== Nuclear proteome of forebrain from postnatal day 14 rats [1-283 of 851] ==

Intact nuclei were purified by differential centrifugation from the forebrains of 14-day-old Wistar rats, an age of intense synapse formation, and their proteins were extracted and identified. The preparation served as the source material for a search for nuclear partners of FMRP, the RNA-binding protein lost in Fragile X syndrome, which is mostly cytoplasmic but shuttles into the nucleus.

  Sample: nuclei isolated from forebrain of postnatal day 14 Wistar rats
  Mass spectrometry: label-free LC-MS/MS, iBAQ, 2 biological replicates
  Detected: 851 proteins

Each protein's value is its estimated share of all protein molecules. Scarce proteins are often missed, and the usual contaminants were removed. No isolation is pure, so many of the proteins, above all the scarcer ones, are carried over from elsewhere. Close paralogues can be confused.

Histone H2B type 1 (H2bc1) [Q00715]: 180000 ppm; Histone H4 (H4c2) [P62804]: 72000 ppm; Histone H2A.J (H2aj) [A9UMV8]: 72000 ppm; Heterogeneous nuclear ribonucleoproteins A2/B1 (Hnrnpa2b1) [A7VJC2]: 51000 ppm; Heterogeneous nuclear ribonucleoprotein D0 (Hnrnpd) [Q9JJ54]: 30000 ppm; H1.3 linker histone, cluster member (H4f3) [M0R7B4]: 29000 ppm; Ubiquitin-ribosomal protein eL40 fusion protein (Uba52/Rps27a/Ubb/…) [P62986]: 29000 ppm; Heterogeneous nuclear ribonucleoprotein L (Hnrnpl) [F1LQ48]: 29000 ppm; Heterogeneous nuclear ribonucleoprotein A3 (Hnrnpa3) [Q6URK4]: 27000 ppm; Serine/arginine-rich splicing factor 3 (Srsf3) [Q0ZFS8]: 20000 ppm; Serine/arginine-rich splicing factor 1 (Srsf1) [D4A9L2]: 16000 ppm; Large ribosomal subunit protein eL18 (Rpl18) [P12001]: 16000 ppm; Histone H1.0 (H1-0) [P43278]: 14000 ppm; Serine/arginine-rich splicing factor 7 (Srsf7) [D4A720]: 13000 ppm; Heterogeneous nuclear ribonucleoprotein A1 (Hnrnpa1) [P04256]: 13000 ppm; Serine/arginine-rich splicing factor 2 (Srsf2) [Q6PDU1]: 12000 ppm; Elongation factor 1-alpha 1 (Eef1a1) [P62630]: 11000 ppm; RNA-binding motif protein, X chromosome (Rbmx) [Q4V898]: 11000 ppm; Histone H3.3 (H3-3b) [P84245]: 9900 ppm; Heterogeneous nuclear ribonucleoprotein D-like (Hnrnpdl) [Q3SWU3]: 8500 ppm; Core histone macro-H2A (Macroh2a2) [B1WC28]: 8300 ppm; Probable ATP-dependent RNA helicase DDX5 (Ddx5) [Q6AYI1]: 8200 ppm; Arginine and glutamate-rich protein 1 (Arglu1) [Q5BJT0]: 7100 ppm; Serine/arginine-rich splicing factor 6 (Srsf6) [G3V6S8]: 6900 ppm; Heterogeneous nuclear ribonucleoprotein U (Hnrnpu) [Q6IMY8]: 6800 ppm; Pre-mRNA-processing factor 19 (Prpf19) [Q9JMJ4]: 6700 ppm; Lamin-B1 (Lmnb1) [P70615]: 6600 ppm; Splicing factor proline/glutamine rich (Polypyrimidine tract binding protein associated) (Sfpq) [Q4KM71]: 6400 ppm; KH domain-containing, RNA-binding, signal transduction-associated protein 1 (Khdrbs1) [Q91V33]: 6000 ppm.
Nucleophosmin (Npm1) [P13084]: 6000 ppm; Heterogeneous nuclear ribonucleoprotein C (Hnrnpc) [G3V9R8]: 5800 ppm; Heterogeneous nuclear ribonucleoprotein K (Hnrnpk) [P61980]: 5700 ppm; B2RZ74: 5700 ppm; Heterogeneous nuclear ribonucleoprotein H (Hnrnph1) [Q8VHV7]: 5400 ppm; Polypyrimidine tract-binding protein 2 (Ptbp2) [Q66H20]: 4800 ppm; Actin, cytoplasmic 2 (Actg1/Actb/Actg2/…) [P63259]: 4600 ppm; ELAV-like protein 1 (Elavl1) [B5DF91]: 4500 ppm; Heterogeneous nuclear ribonucleoprotein Q (Hnrnpr) [Q566E4]: 4500 ppm; RB binding protein 4, chromatin remodeling factor like 1 (Rbbp4) [D4A250]: 4400 ppm; I6L9G6: 4300 ppm; Prelamin-A/C (Lmna) [P48679]: 4200 ppm; Heterogeneous nuclear ribonucleoprotein A0 (Hnrnpa0) [F1M3H8]: 3900 ppm; Core histone macro-H2A.1 (Macroh2a1) [Q02874]: 3800 ppm; RCG37353, isoform CRA_b (Raly) [Q5PQR0]: 3700 ppm; Lamin B2 (Lmnb2) [D3ZLC1]: 3700 ppm; PC4 and SFRS1-interacting protein (Psip1) [Q812D1]: 3600 ppm; Paraspeckle component 1 (Pspc1) [Q4KLH4]: 3500 ppm; U2 small nuclear RNA auxiliary factor 1 (U2af1) [Q3KR55]: 3500 ppm; Nuclear receptor coactivator 5 (Ncoa5) [D3ZEI6]: 3500 ppm; Spliceosome RNA helicase Ddx39b (Ddx39b) [Q63413]: 3500 ppm; Eukaryotic initiation factor 4A-III (Eif4a3) [Q3B8Q2]: 3400 ppm; Interleukin enhancer-binding factor 2 (Ilf2) [Q7TP98]: 3200 ppm; Heterogeneous nuclear ribonucleoprotein A/B (Hnrnpab) [Q9QX80]: 2900 ppm; ELAV-like protein (Elavl3) [Q76IJ9]: 2900 ppm; Small nuclear ribonucleoprotein polypeptide B2 (Snrpb2) [B5DEQ4]: 2900 ppm; U1 small nuclear ribonucleoprotein A (Snrpa) [Q5U214]: 2800 ppm; N-acylneuraminate cytidylyltransferase (Cmas) [P69060]: 2800 ppm; Myelin expression factor 2 (Myef2) [D4AEI5]: 2600 ppm.
Non-POU domain-containing octamer-binding protein (Nono) [Q5FVM4]: 2600 ppm; BUB3 mitotic checkpoint protein (Bub3) [Q4FZS2]: 2500 ppm; Glyceraldehyde-3-phosphate dehydrogenase (Gapdh) [P04797]: 2400 ppm; RNA binding motif protein 4 (Rbm14) [M0R3R6]: 2300 ppm; Lupus La protein homolog (Ssb) [P38656]: 2100 ppm; Centromere protein V (Cenpv) [D4A9A3]: 2100 ppm; Chymotrypsinogen B (Ctrb1) [P07338]: 1800 ppm, detected in 1 of 2; Protein mago nashi homolog (Magoh) [Q27W02]: 1800 ppm; Tubulin alpha-1B chain (Tuba1b/Tuba1a/Tuba1c) [Q6P9V9]: 1700 ppm; RNA-binding protein 8A (Rbm8a) [Q27W01]: 1700 ppm; Peptidyl-prolyl cis-trans isomerase B (Ppib) [P24368]: 1600 ppm; Heterogeneous nuclear ribonucleoprotein M (Hnrnpm) [Q62826]: 1500 ppm; B2RZB7: 1500 ppm; Small ribosomal subunit protein uS4 (Rps9) [P29314]: 1500 ppm; Small nuclear ribonucleoprotein Sm D3 (Snrpd3) [M0R907]: 1500 ppm; Heat shock cognate 71 kDa protein (Hspa8) [P63018]: 1400 ppm; GTP-binding nuclear protein Ran (Ran/Rasl2-9) [P62828]: 1400 ppm; Glutamate dehydrogenase 1, mitochondrial (Glud1) [P10860]: 1300 ppm; Thioredoxin (Txn) [P11232]: 1300 ppm; Serine/arginine-rich splicing factor 5 (Srsf5) [Q09167]: 1300 ppm; RNA helicase (Ddx17) [E9PT29]: 1300 ppm; Large ribosomal subunit protein eL14 (Rpl14) [Q63507]: 1300 ppm; Large ribosomal subunit protein eL13 (Rpl13) [P41123]: 1300 ppm; WD40 repeat-containing protein SMU1 (Smu1) [Q99M63]: 1300 ppm; Large ribosomal subunit protein eL42 (Rpl36a) [P83883]: 1300 ppm; Fus RNA binding protein (Fus) [Q5PQK2]: 1200 ppm; Heterogeneous nuclear ribonucleoprotein H3 (Hnrnph3) [D4ABK7]: 1200 ppm; Large ribosomal subunit protein uL2 (Rpl8) [P62919]: 1200 ppm; Small ribosomal subunit protein uS3 (Rps3) [P62909]: 1200 ppm.
D3ZUW0: 1200 ppm; Hepatoma-derived growth factor-related protein 3 (Hdgfl3) [Q923W4]: 1100 ppm; Histone deacetylase complex subunit SAP18 (Sap18) [Q3MHS8]: 1100 ppm; Large ribosomal subunit protein uL5 (Rpl11) [P62914]: 1100 ppm; Septin-7 (Septin7) [Q9WVC0]: 1100 ppm; Heterochromatin protein 1-binding protein 3 (Hp1bp3) [Q6P747]: 1100 ppm; Matrin-3 (Matr3) [P43244]: 1000 ppm; Malate dehydrogenase, mitochondrial (Mdh2) [P04636]: 1000 ppm; Transformer-2 protein homolog alpha (Tra2a) [B1WC25]: 1000 ppm; Methyl-CpG-binding protein 2 (Mecp2) [Q00566]: 1000 ppm; Large ribosomal subunit protein eL8 (Rpl7a) [P62425]: 970 ppm; RNA-binding motif protein, X chromosome retrogene-like (Rbmxrtl/Rbmxl1) [P84586]: 970 ppm; Histone H1.1 (H1-1) [D4A3K5]: 960 ppm; Small ribosomal subunit protein eS4 (Rps4x) [P62703]: 950 ppm; RNA helicase (Dhx9) [D4A9D6]: 950 ppm; RNA helicase (Ddx3x) [W8BZ34]: 940 ppm; Glial fibrillary acidic protein (Gfap) [P47819]: 930 ppm; Large ribosomal subunit protein eL19 (Rpl19) [P84100]: 910 ppm; Fibrillarin-like 1 (Fbll1) [D3ZVA5]: 910 ppm; Septin-5 (Septin5) [Q9JJM9]: 910 ppm; Nucleolar protein 56 (Nop56) [Q4KLK7]: 900 ppm; Serine/threonine-protein kinase DCLK1 (Dclk1) [A0A3Q9WS43]: 900 ppm; B1WC56: 890 ppm; Dermcidin (Q71DI1): 880 ppm; Large ribosomal subunit protein uL30 (Rpl7) [P05426]: 860 ppm; Small ribosomal subunit protein eS8 (Rps8) [P62243]: 850 ppm; Pleiotropic regulator 1 (Plrg1) [Q9WUC8]: 840 ppm; RNA-binding protein Luc7-like (Luc7l2) [B2RYP6]: 830 ppm; Septin-11 (Septin11) [B3GNI6]: 780 ppm.
Small ribosomal subunit protein uS17 (Rps11) [P62282]: 780 ppm; Guanine nucleotide-binding protein G(I)/G(S)/G(T) subunit beta-2 (Gnb2) [P54313]: 770 ppm; SAP domain-containing ribonucleoprotein (Sarnp) [Q498U4]: 770 ppm; ELAV-like protein 2 (Elavl2) [Q8CH84]: 760 ppm; Serine/threonine-protein phosphatase PP1-alpha catalytic subunit (Ppp1ca) [P62138]: 760 ppm; B2RZB6: 740 ppm; SWI/SNF-related matrix-associated actin-dependent regulator of chromatin subfamily B member 1 (Smarcb1) [Q4KLI0]: 720 ppm; KH domain-containing, RNA-binding, signal transduction-associated protein 3 (Khdrbs3) [Q9JLP1]: 700 ppm; Transformer-2 protein homolog beta (Tra2b) [P62997]: 680 ppm; DAZ-associated protein 1 (Dazap1) [Q4KLZ3]: 670 ppm; Poly(U)-binding-splicing factor PUF60 (Puf60) [Q9WV25]: 660 ppm; Small nuclear ribonucleoprotein Sm D2 (Snrpd2) [M0R8K2]: 660 ppm; Large ribosomal subunit protein uL22 (Rpl17) [P24049]: 650 ppm; Actin-related protein 2 (Actr2) [Q5M7U6]: 610 ppm; Alpha-internexin (Ina) [P23565]: 610 ppm; Transcriptional regulator protein Pur-beta (Purb) [Q68A21]: 590 ppm; Large ribosomal subunit protein uL1 (Rpl10a) [P62907]: 590 ppm; Small nuclear ribonucleoprotein polypeptide A' (Snrpa1) [D3ZZR5]: 570 ppm; Apoptosis inhibitor 5 (Api5) [B1WC49]: 570 ppm; RuvB-like 1 (Ruvbl1) [P60123]: 560 ppm; Zinc finger RNA-binding protein (Zfr) [Q562A2]: 560 ppm; Cbx5 protein (Cbx5) [B2RYU7]: 560 ppm; Nuclear factor 1 (Nfib) [O70186]: 550 ppm; Large ribosomal subunit protein uL3 (Rpl3) [P21531]: 550 ppm; Cleavage and polyadenylation specificity factor subunit 6 (Cpsf6) [D3ZPL1]: 550 ppm; rRNA 2'-O-methyltransferase fibrillarin (Fbl) [P22509]: 540 ppm; Small ribosomal subunit protein eS25 (Rps25) [P62853]: 530 ppm; Splicing factor 3B subunit 3 (Sf3b3) [E9PT66]: 510 ppm; Nucleolin (Ncl) [P13383]: 510 ppm.
Activated RNA polymerase II transcriptional coactivator p15 (Sub1) [Q63396]: 500 ppm; Histone deacetylase 2 (Hdac2) [F7ENH8]: 500 ppm; Zinc finger protein 512 (Zfp512) [D3ZIF0]: 490 ppm; U5 small nuclear ribonucleoprotein 40 kDa protein (Snrnp40) [D4A944]: 490 ppm; Nucleolar protein 58 (Nop58) [Q9QZ86]: 480 ppm; Tudor-interacting repair regulator protein (Nudt16l1) [B0BNG7]: 480 ppm; Splicing factor U2AF subunit (U2af2) [F2Z3T9]: 480 ppm; Large ribosomal subunit protein uL18 (Rpl5) [P09895]: 470 ppm; Succinate--CoA ligase [ADP/GDP-forming] subunit alpha, mitochondrial (Suclg1) [P13086]: 460 ppm; Cell division cycle 5-like protein (Cdc5l) [O08837]: 450 ppm; Splicing factor 3A subunit 2 (Sf3a2) [Q6AXT8]: 450 ppm; Small ribosomal subunit protein eS1 (Rps3a) [P49242]: 440 ppm; Large ribosomal subunit protein eL15 (Rpl15) [P61314]: 440 ppm; Serine/arginine-rich splicing factor 10 (Srsf10) [Q4KM38]: 430 ppm; Poly(rC) binding protein 2 (Pcbp2) [Q6AYU2]: 420 ppm; ELAV-like protein 4 (Elavl4) [O09032]: 420 ppm; Cleavage stimulation factor subunit 1 (Cstf1) [Q5BJQ6]: 410 ppm; Large ribosomal subunit protein eL6 (Rpl6) [P21533]: 410 ppm; SWI/SNF related, matrix associated, actin dependent regulator of chromatin, subfamily d, member 1 (Smarcd1) [D3ZBS9]: 400 ppm; RNA-binding protein 39 (Rbm39) [Q5BJP4]: 400 ppm; Large ribosomal subunit protein eL20 (Rpl18a) [P62718]: 400 ppm; mRNA export factor (Rae1) [Q3SWS8]: 390 ppm; Polypyrimidine tract-binding protein 1 (Ptbp1) [Q00438]: 390 ppm; DNA topoisomerase 1 (Top1) [Q9WUL0]: 390 ppm; L-lactate dehydrogenase A chain (Ldha) [P04642]: 380 ppm; Vimentin (Vim) [P31000]: 380 ppm; Histone H1.5 (H1-5) [D3ZBN0]: 380 ppm; Thyroid hormone receptor-associated protein 3 (Thrap3) [Q5M7V8]: 380 ppm; Transcription elongation regulator 1 (Tcerg1) [B5DEZ4]: 370 ppm.
Large ribosomal subunit protein eL34 (Rpl34) [P11250]: 370 ppm; RuvB-like helicase (Ruvbl2) [Q4QQS4]: 370 ppm; H/ACA ribonucleoprotein complex subunit DKC1 (Dkc1) [P40615]: 370 ppm; Large ribosomal subunit protein eL28 (Rpl28) [P17702]: 360 ppm; ADP/ATP translocase 1 (Slc25a4) [Q05962]: 360 ppm; DNA-directed RNA polymerase II subunit RPB3 (Polr2c) [Q5EB90]: 350 ppm; Actin-binding protein WASF1 (Wasf1) [Q5BJU7]: 350 ppm, detected in 1 of 2; Actin-like protein 6B (Actl6b) [P86173]: 350 ppm; Nucleoporin Nup37 (Nup37) [B1WBY6]: 350 ppm; Ribosome production factor 2 homolog (Rpf2) [B0BN82]: 340 ppm; Microfibrillar-associated protein 1A (Mfap1a) [D4ACM9]: 330 ppm; Splicing factor 3B subunit 1 (Sf3b1) [G3V7T6]: 330 ppm; Beta-catenin-like protein 1 (Ctnnbl1) [Q4V8K2]: 330 ppm; DnaJ homolog subfamily C member 8 (Dnajc8) [Q642C0]: 330 ppm; Protein Red (Ik) [Q66HG8]: 330 ppm; Transcription intermediary factor 1-beta (Trim28) [O08629]: 320 ppm; Cleavage and polyadenylation specificity factor subunit 7 (Cpsf7) [Q5XI29]: 320 ppm; 116 kDa U5 small nuclear ribonucleoprotein component (Eftud2) [F1LM66]: 320 ppm; RNA transcription, translation and transport factor protein (Rtraf) [F7EMB2]: 320 ppm; Large ribosomal subunit protein eL30 (Rpl30) [P62890]: 310 ppm; Pre-mRNA-processing factor 6 (Prpf6) [A1A5S1]: 310 ppm; Small ribosomal subunit protein eS6 (Rps6) [P62755]: 310 ppm, detected in 1 of 2; AP-2 complex subunit mu (Ap2m1) [P84092]: 300 ppm; DNA topoisomerase 2 (Top2b) [Q14TE9]: 300 ppm; Nucleolysin TIAR (Tial1) [Q5BJN3]: 300 ppm; CUGBP Elav-like family member 2 (Celf2) [Q792H5]: 290 ppm; Scaffold attachment factor B1 (Safb) [O88453]: 290 ppm; Syntaxin-binding protein 1 (Stxbp1) [P61765]: 280 ppm; Apoptotic chromatin condensation inducer in the nucleus (Acin1) [E9PST5]: 280 ppm.
Small ribosomal subunit protein uS2 (Rpsa) [P38983]: 280 ppm; ATP synthase F(1) complex subunit alpha, mitochondrial (Atp5f1a) [P15999]: 280 ppm; Poly(RC) binding protein 3 (Pcbp3) [Q6AY48]: 280 ppm; BCL2-associated transcription factor 1, isoform CRA_a (Bclaf1) [B1WC16]: 280 ppm; NOVA alternative splicing regulator 2 (Nova2) [F1M4H5]: 280 ppm; Splicing factor 3a, subunit 3 (Sf3a3) [Q4KLI7]: 270 ppm; Guanine nucleotide-binding protein G(I)/G(S)/G(T) subunit beta-1 (Gnb1) [P54311]: 270 ppm; Ubiquitin carboxyl-terminal hydrolase 39 (Usp39) [B2GV41]: 270 ppm; Endoplasmic reticulum chaperone BiP (Hspa5) [P06761]: 270 ppm; Metastasis-associated protein MTA1 (Mta1) [Q62599]: 270 ppm; Creatine kinase U-type, mitochondrial (Ckmt1) [P25809]: 260 ppm; Lamina-associated polypeptide 2, isoform beta (Tmpo) [Q62733]: 260 ppm; ATP-dependent RNA helicase DDX1 (Ddx1) [Q641Y8]: 260 ppm; PHD finger-like domain-containing protein 5A (Phf5a) [P83871]: 260 ppm; Cold-inducible RNA-binding protein (Cirbp) [P60825]: 260 ppm; Dihydropyrimidinase-related protein 2 (Dpysl2) [P47942]: 260 ppm; Guanine nucleotide-binding protein G(o) subunit alpha (Gnao1) [P59215]: 250 ppm; DNA polymerase beta (Polb) [P06766]: 250 ppm; 14-3-3 protein epsilon (Ywhae) [P62260]: 250 ppm; Luc7-like protein (Luc7l3) [D3ZFB2]: 250 ppm; Splicing factor 3A subunit 1 (Sf3a1) [D3ZQM0]: 250 ppm; RCG33491, isoform CRA_b (Zfp207) [Q498C9]: 250 ppm; Neuronal-specific septin-3 (Septin3) [Q9WU34]: 250 ppm; 14-3-3 protein zeta/delta (Ywhaz) [P63102]: 250 ppm; Small ribosomal subunit protein uS7 (Rps5) [P24050]: 250 ppm; Neurofilament light polypeptide (Nefl) [P19527]: 250 ppm; Eukaryotic translation initiation factor 2 subunit 3, X-linked (Eif2s3/Eif2s3y) [P81795]: 240 ppm; Malate dehydrogenase, cytoplasmic (Mdh1) [O88989]: 230 ppm; Proliferation-associated protein 2G4 (Pa2g4) [Q6AYD3]: 230 ppm.
Ras-related protein Rab-3A (Rab3a) [P63012]: 230 ppm; Chromobox 3 (Cbx3) [Q5RJK5]: 230 ppm; Large ribosomal subunit protein eL36 (Rpl36) [P39032]: 230 ppm; RNA-binding protein 26 (Rbm26) [D3ZRG7]: 230 ppm; Myelin basic protein (Mbp) [P02688]: 230 ppm; Spermatid perinuclear RNA-binding protein (Strbp) [Q9JKU6]: 220 ppm; Protein transport protein Sec61 subunit alpha isoform 1 (Sec61a1) [P61621]: 220 ppm; Splicing factor 3b, subunit 2 (Sf3b2) [D3ZMS1]: 220 ppm; Activity-dependent neuroprotector homeobox protein (Adnp) [Q9JKL8]: 220 ppm; Small nuclear ribonucleoprotein F (Snrpf) [D4AAT4]: 220 ppm, detected in 1 of 2; Protein BUD31 homolog (Bud31) [O70454]: 220 ppm; Interleukin enhancer-binding factor 3 (Ilf3) [Q9JIL3]: 210 ppm; KH domain-containing, RNA-binding, signal transduction-associated protein 2 (Khdrbs2) [Q920F3]: 210 ppm; H/ACA ribonucleoprotein complex subunit 1 (Gar1) [Q6AYA1]: 210 ppm; Erlin-2 (Erlin2) [B5DEH2]: 210 ppm; SWI/SNF-related matrix-associated actin-dependent regulator of chromatin subfamily A member 4 (Smarca4) [Q8K1P7]: 210 ppm; NHP2-like protein 1 (Snu13) [P55770]: 200 ppm; U4/U6 small nuclear ribonucleoprotein Prp3 (Prpf3) [D3ZI99]: 200 ppm; Pleiotrophin (Ptn) [P63090]: 200 ppm; Hemoglobin subunit beta-1 (Hbb) [P02091]: 200 ppm; Serine and arginine rich splicing factor 4 (Srsf4) [G3V798]: 200 ppm, detected in 1 of 2; SNW domain-containing protein 1 (Snw1) [D4A8G7]: 200 ppm; Serine/threonine-protein phosphatase PP1-gamma catalytic subunit (Ppp1cc) [P63088]: 200 ppm; Succinate--CoA ligase [ADP-forming] subunit beta, mitochondrial (Sucla2) [F1LM47]: 200 ppm; Parafibromin (Cdc73) [Q4V8C8]: 190 ppm; Endoplasmic reticulum-Golgi intermediate compartment protein (Ergic1) [F1LU48]: 190 ppm; Pre-mRNA-processing-splicing factor 8 (Prpf8) [G3V6H2]: 190 ppm; Non-selective voltage-gated ion channel VDAC1 (Vdac1) [Q9Z2L0]: 190 ppm; SWI/SNF related, matrix associated, actin dependent regulator of chromatin, subfamily c, member 2 (Smarcc2) [D4A510]: 190 ppm.
RNA-binding protein 15 (Rbm15) [M0R3Z8]: 180 ppm; Aspartate aminotransferase, mitochondrial (Got2) [P00507]: 180 ppm; Ras-related protein Rab-1A (Rab1A/Rab1b) [Q6NYB7]: 180 ppm; Zinc finger protein neuro-d4 (Dpf1) [P56163]: 180 ppm; RNA binding protein fox-1 homolog 3 (Rbfox3) [D4A2H6]: 180 ppm, detected in 1 of 2; Sodium/potassium-transporting ATPase subunit alpha-3 (Atp1a3) [P06687]: 180 ppm; DNA repair nuclease/redox regulator APEX1 (Apex1) [P43138]: 180 ppm; ADP-ribosylation factor-like protein 6-interacting protein 6 (Arl6ip6) [Q68FV2]: 180 ppm; COUP transcription factor 2 (Nr2f2) [O09018]: 170 ppm; Ran GTPase-activating protein 1 (Rangap1) [Q66H32]: 170 ppm; Glycogen synthase kinase-3 beta (Gsk3b) [P18266]: 170 ppm; Dolichyl-diphosphooligosaccharide--protein glycosyltransferase 48 kDa subunit (Ddost) [Q641Y0]: 170 ppm; Citrate synthase, mitochondrial (Cs) [Q8VHF5]: 160 ppm; Non-selective voltage-gated ion channel VDAC2 (Vdac2) [P81155]: 160 ppm; U5 small nuclear ribonucleoprotein 200 kDa helicase (Snrnp200) [F1LNJ2]: 160 ppm; Eukaryotic translation initiation factor 2 subunit 1 (Eif2s1) [P68101]: 160 ppm; MAP2 RNA trans-acting protein 2 (Fubp3) [Q2QC85]: 160 ppm; DNA (cytosine-5)-methyltransferase 3A (Dnmt3a) [Q1LZ53]: 160 ppm; RNA-binding protein 45 (Rbm45) [Q8CFD1]: 160 ppm; Peptidyl-prolyl cis-trans isomerase A (Ppia) [P10111]: 160 ppm; Renin receptor (Atp6ap2) [Q6AXS4]: 160 ppm; Bifunctional phosphoribosylaminoimidazole carboxylase/phosphoribosylaminoimidazole succinocarboxamide synthetase (Paics) [P51583]: 160 ppm.

Core histones lead the list, closely followed by linker histones, heterogeneous nuclear ribonucleoproteins such as A2/B1, D0, L and A3, and several serine/arginine-rich splicing factors, which reflects chromatin and the pre-mRNA processing machinery. Nuclear lamins A/C, B1 and B2 are also prominent. A few typically cytoplasmic proteins, including elongation factor 1-alpha and the large ribosomal subunit protein eL18, rank high, a reminder that even a well-enriched nuclear fraction carries some cytoplasmic material, although ribosome assembly also takes place in the nucleolus.